Title: Dmel\CG3566 Cytochrome b5 in Drosophila melanogaster

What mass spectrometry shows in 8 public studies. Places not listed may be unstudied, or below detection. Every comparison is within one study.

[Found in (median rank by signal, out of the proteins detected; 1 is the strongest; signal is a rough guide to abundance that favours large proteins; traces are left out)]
- head: #760 of 5100 (2 studies, 480 to 1000)
- whole body: #750 of 4300 (2 studies, 650 to 840)
- flight muscle: #750 of 2200 (1 study)
- embryo: #720 of 1600 (1 study)
- testis: #2000 of 5700 (1 study)

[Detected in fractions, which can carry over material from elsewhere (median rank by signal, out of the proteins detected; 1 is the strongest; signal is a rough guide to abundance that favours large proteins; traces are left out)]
- Kc167 cells, nucleus: #350 of 3600 (1 study)
- L2-4 cells, final pellet: #360 of 3300 (1 study)
- L2-4 cells, membranes: #400 of 3900 (1 study)